PLBD1, Phospholipase B-like 1, Bos taurus [Q9GL30]

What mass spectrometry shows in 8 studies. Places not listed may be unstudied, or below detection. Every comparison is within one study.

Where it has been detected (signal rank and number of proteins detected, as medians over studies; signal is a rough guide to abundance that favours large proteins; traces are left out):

* kidney; #420 of 5200 (1 study)
* peripheral blood lymphocytes; #270 of 1900 (1 study)
* rumen wall; #280 of 560 (1 study)
* sperm; #600 of 1700 (3 studies, 490 to 820)
* rumen epithelium; #1100 of 3000 (1 study)

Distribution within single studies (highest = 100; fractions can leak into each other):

* endometrium decellularized extracellular matrix 100, ovarian medulla decellularized extracellular matrix 33, oviduct decellularized extracellular matrix 22

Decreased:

* pokeweed mitogen (48 h) vs unstimulated, in BNP immune deviant cows — peripheral blood lymphocytes of cows whose calves had bovine neonatal pancytopenia (immune deviant phenotype) — 5× (n=2)

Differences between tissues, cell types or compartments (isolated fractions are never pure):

* endometrium vs oviduct — Bos taurus decellularized extracellular matrix — 3.8× higher (n=10)